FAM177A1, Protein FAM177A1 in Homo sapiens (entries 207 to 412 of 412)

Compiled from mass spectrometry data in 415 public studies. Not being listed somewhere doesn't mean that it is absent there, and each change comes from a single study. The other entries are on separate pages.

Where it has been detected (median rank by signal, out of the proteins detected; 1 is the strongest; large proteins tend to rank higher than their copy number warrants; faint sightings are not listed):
- MDA-MB-231 cells  no. 4200 of 6700 (10 studies, middle half 2800 to 4400)
- H441 cells  no. 4500 of 7700 (2 studies, 4200 to 4800)
- LS180 cells  no. 5300 of 11000 (1 study)
- COR-L24 cells  no. 4700 of 8500 (1 study)
- liver sinusoidal endothelial cells  no. 4300 of 6800 (1 study)
- SK-MEL-2 cells  no. 4600 of 8000 (1 study)
- lymphoma cell lines  no. 5000 of 9100 (1 study)
- pancreatic tumor  no. 4700 of 8200 (2 studies, 4200 to 5300)
- choroid plexus organoids  no. 4100 of 6300 (1 study)
- K562 cells  no. 4600 of 7800 (6 studies, 2800 to 5400)
- HPAC cells  no. 4100 of 6100 (1 study)
- SH-SY5Y cells  no. 4500 of 7500 (7 studies, 3100 to 4700)
- gastric cancer cell lines  no. 4500 of 7500 (1 study)
- SW480 cells  no. 4800 of 8200 (4 studies, 4000 to 5500)
- microglia  no. 4500 of 7200 (1 study)
- MIA PaCa-2 cells  no. 4300 of 6500 (4 studies, 3300 to 4900)
- Jurkat cells  no. 4600 of 7500 (4 studies, 3600 to 5000)
- LS1034 cells  no. 4700 of 7900 (1 study)
- MEL202 R625G-DEG cells  no. 4700 of 7900 (1 study)
- blood outgrowth endothelial cells  no. 4900 of 8300 (1 study)
- metastatic pancreatic ductal adenocarcinoma tumor  no. 4500 of 7000 (1 study)
- patient-derived tumoroids  no. 4400 of 6600 (1 study)
- pancreatic islets  no. 4500 of 6900 (1 study)
- cardiac endothelial cells  no. 5000 of 8400 (1 study)
- PEO1 cells  no. 4300 of 6300 (1 study)
- SW1463 cells  no. 5100 of 8600 (1 study)
- A431 cells  no. 4900 of 7900 (1 study)
- LPS141 cells  no. 5000 of 8200 (1 study)
- BT-549 cells  no. 4700 of 7200 (2 studies, 4500 to 4800)
- WM239A cells  no. 4600 of 7200 (1 study)
- U2OS cells  no. 4900 of 7800 (4 studies, 3600 to 5500)
- HT-29 cells  no. 5300 of 9100 (3 studies, 4400 to 6300)
- T-REx-293 cells  no. 4700 of 7100 (2 studies, 3200 to 6200)
- organotypic epidermis  no. 4600 of 6700 (1 study)
- SK-MEL-147 cells  no. 5000 of 8000 (1 study)
- KYSE-270 cells  no. 5100 of 8300 (1 study)
- aortic endothelial cells  no. 5300 of 8600 (1 study)
- cultured cancer cells  no. 5200 of 8300 (1 study)
- Flp-In 293 cells  no. 5000 of 7700 (1 study)
- kidney tubulointerstitium  no. 4700 of 6800 (1 study)
- retinal pigment epithelium  no. 4900 of 7100 (1 study)
- MV4-11 cells  no. 5300 of 8400 (2 studies, 4800 to 5900)
- NALM-6 cells  no. 5200 of 8100 (1 study)
- lung endothelial cells  no. 5400 of 8500 (1 study)
- RC-K8 cells  no. 5200 of 7800 (1 study)
- KBM-7 cells  no. 5100 of 7500 (1 study)
- A375 cells  no. 5300 of 8100 (3 studies, 3800 to 6100)
- OCI-Ly1 cells  no. 5400 of 7900 (1 study)
- brain endothelial cells  no. 5600 of 8500 (1 study)
- BLM cells  no. 5400 of 7700 (1 study)
- SW620 cells  no. 5400 of 7900 (1 study)
- NCI-H929 cells  no. 5700 of 8500 (1 study)
- kidney endothelial cells  no. 5700 of 8500 (1 study)
- embryoid bodies  no. 6100 of 9500 (1 study)
- glioma stem cells  no. 5800 of 8500 (2 studies, 4900 to 6800)
- head and neck squamous cell carcinoma tumor  no. 6200 of 9200 (1 study)
- NCI-H660 cells  no. 6500 of 9500 (1 study)
- Merkel cell carcinoma xenograft tumor (Homo sapiens with Mus musculus)  no. 7300 of 11000 (1 study)

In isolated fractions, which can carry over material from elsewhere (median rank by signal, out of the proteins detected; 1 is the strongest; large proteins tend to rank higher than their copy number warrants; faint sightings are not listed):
- SUM159PT cells, lipid droplets  no. 140 of 620 (1 study)
- seminal plasma, extracellular vesicles  no. 310 of 2200 (1 study)
- SHEP21N cells, membranes  no. 460 of 3200 (1 study)
- THP-1 macrophages, lipid droplets  no. 440 of 1600 (1 study)
- IMR-5 cells, plasma membrane  no. 860 of 4500 (1 study)
- A549 cells, late endosomes (Homo sapiens with Influenza A virus)  no. 1100 of 7200 (1 study)
- HEK293 cells, soluble fraction  no. 880 of 4300 (1 study)
- A549 cells, early endosomes (Homo sapiens with Influenza A virus)  no. 1300 of 7400 (1 study)
- Kelly cells, plasma membrane  no. 900 of 3400 (1 study)
- SH-SY5Y cells, plasma membrane  no. 1200 of 4600 (1 study)
- NBL-S cells, plasma membrane  no. 1300 of 4800 (1 study)
- neuroblastoma xenograft, plasma membrane  no. 1200 of 4300 (1 study)
- spinal cord, synaptoneurosomes  no. 1500 of 5500 (1 study)
- cerebral cortex, synaptoneurosomes  no. 1600 of 5400 (1 study)

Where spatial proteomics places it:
- Golgi apparatus, including endosome and lysosome  MCF7 cells, NCI-H322 cells, U251 cells
- plasma membrane  U2OS cells, SGBS preadipocytes

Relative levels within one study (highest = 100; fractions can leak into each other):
- prostate cancer cell lines 100, autonomic ganglia cancer cell lines 64, endometrium cancer cell lines 62, biliary tract cancer cell lines 61, down to haematopoietic and lymphoid cancer cell lines 24
- HCC38 cells 100, MCF7 cells 83, HCC1419 cells 79, HCC1143 cells 74, down to CAL-51 cells 47
- NALM-16 cells 100, TALL-104 cells 89, A3 cells 84, CCRF-HSB-2 cells 84, down to Kasumi-2 cells 38
- SU.86.86 cells 100, TT cells 79, COR-L24 cells 70, KYSE-270 cells 45
- SK-N-AS cells 100, CAL-33 cells 49, Jurkat cells 40, HEK293T cells 30
- RPE1 cells 100, HCT116 cells 56, HEK293T cells 48, U2OS cells 46
- SNU-387 cells 100, SNU-182 cells 61, HLE cells 48, HLF cells 43, down to PLC/PRF/5 cells 12
- NCI-H2030 cells 100, MCF7 cells 94, NCI-H1975 cells 36, SK-MEL-2 cells 33, down to BLM cells 19
- SW1990 cells 100, AsPC-1 cells 72, MIA PaCa-2 cells 37, HPAC cells 33, down to PANC-1 cells 15
- SNU-387 cells 100, SNU-182 cells 62, HLE cells 48, PH5CM-LTb1 cells 45, down to PLC/PRF/5 cells 12
- NCI-H1437 cells culture medium 100, NCI-H23 cells culture medium 33, NCI-H1975 cells culture medium 31
- fractions of HEK293T cells: REEP5-positive ER membrane vesicles 100, microsomes 25, whole 10
- fractions of HEK293T cells: SEC61b-positive ER membrane vesicles 100, microsomes 31, whole 19

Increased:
- human 22Rv1 prostate cancer cells vs human RWPE-1 benign prostate epithelial cells | 22Rv1 prostate cancer cells vs benign RWPE-1 cells, both in MEM | 1.6x (n=3)
- human A375 melanoma cells | A922500 (DGAT1 inhibitor, 72 h) vs untreated | 1.8x (n=3)
- extracellular vesicles isolated from human amniotic fluid | term vs second trimester gestation | 5.7x (n=6)
- differentiated polarized monolayers of human ARPE-19 cells | LPS (24 h) vs untreated | 1.4x (n=3)
- human ASC/TERT1 adipose-derived mesenchymal stem cells carrying an empty vector | osteogenic induction for 14 days vs growth medium (day 0), mock control cells | 2.2x (n=3)
- human ASC/TERT1 adipose-derived mesenchymal stem cells carrying a control shRNA vector | osteogenic induction for 14 days vs growth medium (day 0), control shRNA cells | 1.8x (n=3)
- primary normal human bronchial epithelial cells (NHBE) grown in culture | SARS-CoV-2 infection vs mock, both vehicle-treated | quantified only in SARS-CoV-2 vehicle (n=6)
- human BT474 breast cancer cells | 20 µM E2 vs untreated | 2.4x (n=4)
- differentiated epithelial cells of human colon organoids grown in vitro vs stem cells of human colon organoids grown in vitro | differentiated cells vs stem cells | 2.2x (n=3)
- 10-week cortical organoids differentiated from human induced pluripotent stem cells vs human induced pluripotent stem cells (UCLiOO017-A-1 line) | cortical organoids (IDMA medium) vs undifferentiated iPSCs | 2x (n=3)
- cultured human cells | STM METTL3 inhibitor vs DMSO | 1.9x (n=4)
- human neocortex-derived neuroepithelial stem cell cultures | 120 days of differentiation vs undifferentiated stem cells | 1.9x (n=2)
- human HCT116 colorectal cancer cells | BRG1 knockout after 8 months vs early time point | 1.4x (n=2)
- human HEK293 cells | ATP5F1B knockout vs wild type | 1.8x (n=3)
- human HEK293 cells | SDHA knockout vs control | 1.8x (n=3)
- human HEK293T cells | chronic heat stress 39 °C for 4 days vs 37 °C, wild type | 1.6x (n=3)
- human HEK293T cells | chronic heat stress 39 °C for 4 days vs 37 °C, Hsp90α knockout | 1.9x (n=3)
- human HEK293T cells | chronic heat stress 39 °C for 4 days vs 37 °C, Hsp90β knockout | 2x (n=3)
- human HEK293T cells | MG132 vs DMSO in cysteine-free medium | 1.7x (n=4)
- human HEK293T cells | MLN4924 vs DMSO in cysteine-free medium | 1.8x (n=4)
- human HFF-1 foreskin fibroblasts | HCMV infection (72 h) vs mock, in wild-type cells | 1.5x (n=4)
- human hTERT RPE-1 retinal pigment epithelial cells | ionizing radiation-induced senescence vs proliferating cells | 1.5x (n=4)
- human Huh7.5 hepatoma cells transduced with lentivirus | dengue virus 2 infection vs mock, in empty-vector control cells | 2.3x (n=5)
- induced hepatocytes differentiated from human iPSCs in culture vs human induced pluripotent stem cells | induced hepatocytes vs iPSCs, both control | 4.9x (n=5)
- H9 human embryonic stem cells differentiating into induced neurons by NGN2 induction | day 4 vs day 0 of neuronal differentiation | 1.4x (n=2)
- H9 human embryonic stem cells differentiating into induced neurons by NGN2 induction | day 6 vs day 0 of neuronal differentiation | 1.8x (n=2)
- H9 human embryonic stem cells differentiating into induced neurons by NGN2 induction | day 8 vs day 0 of neuronal differentiation | 2.1x (n=2)
- H9 human embryonic stem cells differentiating into induced neurons by NGN2 induction | day 10 vs day 0 of neuronal differentiation | 2.3x (n=2)
- H9 human embryonic stem cells differentiating into induced neurons by NGN2 induction | day 12 vs day 0 of neuronal differentiation | 2.4x (n=2)
- human iPSC-derived NGN2-induced glial-free excitatory neurons (igNeurons) differentiated from iPSCs | 9 days of differentiation vs undifferentiated iPSCs | 2.3x (n=3)
- human H9 embryonic stem cell-derived induced neurons at day 20 of differentiation | ATG12 knockout vs wild type | 1.5x (n=4)
- human induced pluripotent stem cells differentiated into keratinocytes in culture | day 17 of differentiation vs day 0 | 2.4x (n=5)
- human KOLF2.1J iPSCs differentiated into neurons in culture | day 7 of neuronal differentiation vs undifferentiated iPSCs | 2.4x (n=5)
- human KOLF2.1J iPSCs differentiated into neurons in culture | day 10 of neuronal differentiation vs undifferentiated iPSCs | 2.6x (n=5)
- human KOLF2.1J iPSCs differentiated into neurons in culture | day 14 of neuronal differentiation vs undifferentiated iPSCs | 3x (n=5)
- human KOLF2.1J iPSCs differentiated into neurons in culture | day 21 of neuronal differentiation vs undifferentiated iPSCs | 3x (n=5)
- human KOLF2.1J iPSCs differentiated into neurons in culture | day 28 of neuronal differentiation vs undifferentiated iPSCs | 2.9x (n=5)
- human NGN3-inducible iPSC-derived neurons (NGN3m line) differentiated in culture | day 5 vs day 0 of doxycycline-induced NGN3 differentiation | 1.6x (n=3)
- human NGN3-inducible iPSC-derived neurons (NGN3m line) differentiated in culture | day 5 vs day 3 of doxycycline-induced NGN3 differentiation | 2.4x (n=3)
- human Ff-I01 iPSCs differentiated into hepatocyte-like cells in 2D culture | day 4 of differentiation vs day 0 iPSCs | 1.4x (n=2)
- human Ff-I01 iPSCs differentiated into hepatocyte-like cells in 2D culture | day 7 of differentiation vs day 0 iPSCs | 2.1x (n=3)
- human Ff-I01 iPSCs differentiated into hepatocyte-like cells in 2D culture | day 9 of differentiation vs day 0 iPSCs | 1.6x (n=3)
- human Ff-I01 iPSCs differentiated into hepatocyte-like cells in 2D culture | day 11 of differentiation vs day 0 iPSCs | 2.4x (n=3); this study has 3 more such comparisons
- human jejunal enteroids derived from adult stem cells | basal-out suspension culture vs Matrigel culture, both in differentiation medium for 6 days | 2.6x (n=4)
- human jejunal enteroids derived from adult stem cells | apical-out suspension culture vs Matrigel culture, both in differentiation medium for 6 days | 3.9x (n=4)
- human K562 leukemia cells | CDS2 knockout vs control sgRNA | 1.6x (n=4)
- human LNCaP prostate cancer cells vs human RWPE-1 benign prostate epithelial cells | LNCaP prostate cancer cells vs benign RWPE-1 cells, both in MEM | 2.4x (n=3)
- human LNCaP cells grown in charcoal-stripped serum medium | 10 nM R1881 vs ethanol vehicle | 3.4x (n=3)
- human LUHMES cells differentiated towards neurons in culture | day 15 of differentiation vs day 0, wild type | quantified only in WT day 15 (n=3)
- human MCF10A cells | TGF-β1 (10 days) vs untreated | 1.9x (n=2)
- human MCF-7 breast cancer cells | FGF2 (24 h) vs control | 1.7x (n=3)
- human MCF7 breast cancer cells | long-term estrogen-deprived (LTED) cells in their own estrogen-free medium vs parental cells in normal medium | 1.7x (n=3)
- human MDA-MB-231 breast cancer cells | palbociclib (7 days) vs DMSO, in serum-containing medium | 1.7x (n=2)
- human MDA-MB-231 breast cancer cells | palbociclib (7 days) vs DMSO, serum-free medium for the last 24 h | 1.7x (n=3)
- in vitro polarized macrophages derived from blood monocytes of healthy donors | M1 polarization (LPS + IFN-gamma) vs M2 polarization (IL-4 + IL-13) | 5.2x (n=3)
- human MP41 uveal melanoma cells expressing Cas9 with a doxycycline-inducible CDS2 sgRNA | doxycycline-induced CDS2 knockout vs DMSO vehicle | 1.5x (n=3)
- primary human myotubes differentiated in culture from skeletal muscle myoblasts in serum-free medium | day 10 vs day 1 of differentiation, without IGF1 | 1.8x (n=4)
- primary human myotubes differentiated in culture from skeletal muscle myoblasts in serum-free medium | day 10 vs day 1 of differentiation, with IGF1 | 3.4x (n=4)
- human NCI-H2030 lung cancer cells | CDS2 knockout vs control sgRNA | 1.6x (n=4)
- human OMM2.5 uveal melanoma cells expressing Cas9 with a doxycycline-inducible CDS2 sgRNA | doxycycline-induced CDS2 knockout vs DMSO vehicle | 1.9x (n=3)
- human pancreatic ductal adenocarcinoma cells | JWJ-01-306 (5 days) vs DMSO | 1.9x (n=3)
- human PaTu-8902 pancreatic cancer cells | 500 nM brequinar (7 days) vs DMSO | 1.3x (n=3)
- human PaTu-8902 pancreatic cancer cells | 5 uM brequinar (7 days) vs DMSO | 1.6x (n=3)
- human PC3 prostate cancer cells vs human RWPE-1 benign prostate epithelial cells | PC3 prostate cancer cells vs benign RWPE-1 cells, both in MEM | 2.5x (n=3)
- human prostate cancer cells | PDIA1 knockdown vs scrambled control | 3.9x (n=5)
- patient-derived organoids from metastatic prostate cancer (line B110L) | olaparib plus abiraterone (24 h) vs untreated | 2.3x (n=2)
- patient-derived organoids from metastatic prostate cancer (line B110L) | olaparib plus abiraterone vs olaparib alone (24 h) | 1.7x (n=2)
- human ReNcell neural stem cells differentiated into neurons | day 8 vs day 0 of neuronal induction, 2D culture | 1.4x (n=2)
- human ReNcell neural stem cells differentiated into neurons | day 18 vs day 0 of neuronal induction, 2D culture | 1.3x (n=2)
- human RPE1 cells arrested in G1 with palbociclib | palbociclib 6 days vs 2 days | 1.3x (n=3)
- in vitro differentiated human SGBS adipocytes | 10 µM TCBPS vs DMSO (8 days) | 1.7x (n=4)
- human SH-SY5Y neuroblastoma cells | differentiated vs undifferentiated, wild type | 1.6x (n=3)
- human SH-SY5Y neuroblastoma cells | retinoic acid in 10% FBS for 6 days vs undifferentiated | 1.8x (n=3)
- human SH-SY5Y neuroblastoma cells | retinoic acid then retinoic acid plus TPA in 10% FBS for 6 days vs undifferentiated | 1.9x (n=3)
- human SH-SY5Y neuroblastoma cells | retinoic acid then retinoic acid plus TPA in 3% FBS for 6 days vs undifferentiated | 1.6x (n=3)
- human SH-SY5Y neuroblastoma cells | differentiation for 10 days vs undifferentiated, wild type | 2.1x (n=3)
- human SKBR3 cells | 10-fold excess cysteine vs complete medium (24 h) | 2x (n=3)
- human SK-MEL-2 melanoma cells | CDS2 knockout vs control sgRNA | 2x (n=4)
- human SK-N-BE2 neuroblastoma cells expressing Cas9 | MPP8 knockout vs non-targeting control | quantified only in MPP8 knockout (n=3)
- human SW1222 colorectal cancer cells | acidic pH 6.4 vs pH 7.4, both in hypoxia | 1.7x (n=3)
- intact dorsal forebrain-enriched telencephalic organoids grown from human H9 embryonic stem cells | day 60 vs day 40 | 1.4x (n=3)
- human UM-Chor1 chordoma cells expressing Cas9 | TBXT-inhibiting DARPin D4 vs control DARPin E3_5, both with IGFBP3 knockout | 1.7x (n=3)
- human VCaP prostate cancer cells after 2 days in hormone-deprived medium | 1 nM R1881 for 28 h vs DMSO | 1.9x (n=3)
- human WI-38 fibroblast cells | aging vs control | 1.8x

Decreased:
- migrasomes purified from human 786-O renal carcinoma cells | ITM2B knockdown vs control | 1.9x (n=3)
- human Calu-3 cells | SARS-CoV-2 infection (24 h) vs mock | 1.3x (n=3)
- cultured human cells (FamC set) | Torin vs DMSO | 1.3x (n=4)
- embryoid bodies differentiated from human hi12 iPSCs vs human hi12 induced pluripotent stem cells | embryoid bodies vs iPSCs | 1.9x (n=3)
- human HCT116 cells | indisulam (24 h) vs DMSO | 2x (n=6)
- hepatic progenitor cells (day 9 of differentiation) derived from human embryonic stem cells | HNF4A DNA-binding domain deletion vs wild type, at day 9 | 1.8x (n=4)
- human Huh7 hepatoma cells | MERS-CoV infection (24 h) vs mock | 1.4x (n=3)
- human induced pluripotent stem cells 201B7 vs human dermal fibroblasts HDF1388 in culture | iPSC 201B7 vs parental dermal fibroblasts | 2.7x (n=3)
- human NGN3-inducible iPSC-derived neurons (NGN3m line) differentiated in culture | day 3 vs day 0 of doxycycline-induced NGN3 differentiation | 1.5x (n=3)
- immortalized human KM155C25 skeletal muscle satellite cells | differentiation day 1 (24 h) vs proliferating myoblasts (day -1) | 1.6x (n=3)
- immortalized human KM155C25 skeletal muscle satellite cells | differentiation day 2 (48 h) vs proliferating myoblasts (day -1) | 1.6x (n=3)
- immortalized human KM155C25 skeletal muscle satellite cells | differentiation day 3 (72 h) vs proliferating myoblasts (day -1) | 1.3x (n=3)
- human LM3 hepatocellular carcinoma cells | MALAT1 knockdown vs negative control | quantified only in control (n=3)
- early-stage non-small cell lung cancer tumours | squamous cell carcinoma vs adenocarcinoma | 1.5x (n=32)
- early-stage non-small cell lung cancer tumours | large cell neuroendocrine carcinoma vs adenocarcinoma | 1.4x (n=10)
- primary human monocyte-derived macrophages differentiated in vitro from blood CD14+ monocytes | M2a (M-CSF, then IL-4 and IL-13) vs M1 (GM-CSF, then LPS and IFN-γ) | quantified only in M1 (n=4)
- primary human monocyte-derived macrophages differentiated in vitro from blood CD14+ monocytes | M2c (M-CSF, then IL-10) vs M1 (GM-CSF, then LPS and IFN-γ) | quantified only in M1 (n=4)
- human NB1 neuroblastoma cells | ALKAL2 with lorlatinib vs ALKAL2 alone, 24 h | 1.3x (n=2)
- human U2OS osteosarcoma cells | Nutlin-3a (24 h) vs DMSO, in RFX7 knock-out cells | 1.5x (n=10)
- laser-microdissected formalin-fixed post-mortem human brain tissue | MS chronic inactive lesion vs control white matter | quantified only in control white matter (n=3)

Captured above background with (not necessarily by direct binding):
- BirA*-FLAG bait BioID streptavidin pull-downs from human Flp-In T-REx 293 cells | Kir2.1 Δ314-315 mutant BioID vs transmembrane control BioID | quantified only in Kir2.1 mutant (n=3)
- probe-labelled, click-enriched proteins from human HEK293T cells overexpressing ZDHHC7 | ZDHHC7(L57G) vs wild-type ZDHHC7, both labelled with 20-Bz probe | quantified only in L57G mutant (n=4)
- streptavidin pull-downs from ER membrane fractions of human HEK293T cells treated with oleic acid | TurboID-TMEM120A vs TurboID-NES | 14x (n=3)
- biotin-azide Neutravidin pull-downs of photo-crosslinked probe-labelled proteins from human SJSA-1 cells | OP-1 probe (10 µM) vs null probe (20 µM) | quantified only in OP-1 probe (n=4)
- biotin-azide Neutravidin pull-downs of photo-crosslinked probe-labelled proteins from human SJSA-1 cells | PP-2 probe (5 µM) vs null probe (20 µM) | quantified only in PP-2 probe (n=4)

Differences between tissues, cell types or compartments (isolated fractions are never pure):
- Homo sapiens CD4+ T cells | membrane/organelle fraction vs cytosol, resting cells | 5.1x higher (n=3)
- human HEK293T cells expressing cleavable epitope-tagged SEC61b | microsomes vs cell lysate | 1.6x higher (n=3)
- Homo sapiens | HepG2 cells vs PH5CH hepatocytes | 1.6x lower (n=3)
- Homo sapiens | hiPS cells vs HEK293 cells, both carrying inducible KRAB-dCas9 | 11x higher (n=3)
- Homo sapiens | hSYN1::dTomato+ neurons vs SOX2::EGFP+ progenitors at day 40 | 1.6x higher (n=3)
- Homo sapiens | hSYN1::dTomato+ neurons vs SOX2::EGFP+ progenitors at day 60 | 1.5x higher (n=3)
- Homo sapiens | PC3 vs 22RV1 cells, both vehicle controls in full medium | 1.9x lower (n=2)
- Homo sapiens | fibroblast-like synoviocytes vs mesenchymal stromal cells | 1.6x lower (n=5)

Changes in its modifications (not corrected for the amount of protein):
- S70 phosphorylation (Q8N128): washed blood platelets from healthy adult volunteers | CRP-XL (10 µg/ml, 5 min) vs resting | 1.3x lower (n=5)
- S70 and/or T71 phosphorylation (Q8N128): human A549-ACE2 cells | SARS-CoV-2 infection (24 h) vs mock | 1.8x higher (n=3)